## ROHU_027523 (Proton-translocating NAD(P)(+) transhydrogenase), Labeo rohita

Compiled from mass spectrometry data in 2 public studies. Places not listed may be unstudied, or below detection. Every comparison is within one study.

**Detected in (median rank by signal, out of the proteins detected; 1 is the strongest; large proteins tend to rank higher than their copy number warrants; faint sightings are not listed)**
- kidney; #78 of 820 (1 study)
- kidney (Labeo rohita with Edwardsiella tarda); #230 of 660 (1 study)
- intestine; #570 of 2000 (1 study)